Title: Positive-mode phosphatidylcholines and sphingolipids in entorhinal cortex of aged APOE3/3 mice

Entorhinal cortex from 14–15-month-old male mice expressing human APOE ε3 in place of mouse Apoe was extracted with MTBE/methanol and normalised to protein. Reverse-phase LC-MS/MS in positive ion mode was used to quantify phosphatidylcholines, ether-linked PCs, lysophosphatidylcholines, sphingomyelins, ceramides, hexosylceramides and lactosylceramides.

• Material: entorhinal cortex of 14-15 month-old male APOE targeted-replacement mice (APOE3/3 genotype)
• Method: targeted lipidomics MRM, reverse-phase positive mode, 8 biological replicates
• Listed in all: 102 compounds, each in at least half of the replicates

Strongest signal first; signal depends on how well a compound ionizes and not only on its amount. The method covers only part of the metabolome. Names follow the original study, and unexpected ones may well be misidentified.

PC 32:0; PC 34:1; SM with a 18:0 acyl chain; PC 36:4; PC 36:1; PC 34:0; PC 38:4; PC 30:0; PC 32:1; PC 40:6; PC 38:6; PC 36:2; PC 38:5; SM with a 16:0 acyl chain; SM with a 20:0 acyl chain; PC 40:7; PC 36:3; SM with a 18:1 acyl chain; PC 34:2.
PC 38:3; PC O-32:0; SM with a 24:1 acyl chain; PC 40:5; SM 18:0;O2; PC 36:0; HexCer with a 24:1 acyl chain; Cer with a 18:0 acyl chain; SM with a 22:0 acyl chain; SM with a 24:0 acyl chain; PC O-34:1; PC 40:4; PC O-34:0; PC O-32:1; PC O-36:0; SM 18:1;O2; LPC 16:0; PC 38:2; PC 42:7.
HexCer with a 18:0 acyl chain; PC 38:1; PC O-36:1; HexCer with a 24:0 acyl chain; SM 24:1;O2; PC O-38:4; HexCer with a 22:0 acyl chain; PC 42:6; PC O-38:5; PC O-40:4; LPC 18:0; SM 16:0;O2; PC O-40:6; SM 20:0;O2; LPC 18:1; LPC O-18:0; LacCer 18:0; PC 42:5; PC O-30:0.
PC O-34:2; PC O-36:2; Cer with a 16:1 acyl chain; HexCer with a 22:1 acyl chain; PC O-40:5; PC 38:0; HexCer with a 20:0 acyl chain; PC O-36:3; SM 22:0;O2; SM 24:0;O2; PC O-38:3; PC O-38:2; SM with a 26:1 acyl chain; SM 20:1;O2; Cer with a 20:0 acyl chain; SM 22:1;O2; PC O-42:5; LPC 20:4; PC O-42:6.
Cer with a 24:1 acyl chain; SM 16:1;O2; Cer with a 22:1 acyl chain; HexCer with a 18:1 acyl chain; SM with a 26:0 acyl chain; Cer with a 22:0 acyl chain; LacCer 24:1; Cer with a 20:1 acyl chain; Cer with a 24:0 acyl chain; SM 26:2;O2; HexCer with a 26:1 acyl chain; LacCer 24:0; LacCer 22:0; Cer with a 16:0 acyl chain; SM 26:1;O2; LacCer 20:0; HexCer with a 20:1 acyl chain; LPC 20:3; LacCer 16:0.
Cer with a 18:1 acyl chain; HexCer with a 16:0 acyl chain; LPC O-18:1; HexCer with a 26:0 acyl chain; HexCer with a 16:1 acyl chain: seen in 6 of 8; LPC O-16:0; LPC O-20:0: seen in 5 of 8.

Saturated and monounsaturated phosphatidylcholines such as PC 32:0 and PC 34:1 lead the list, followed by 18:0 sphingomyelin, the dominant brain sphingomyelin. Ceramides and lactosylceramides give much smaller signals, as expected for low-abundance sphingolipid intermediates.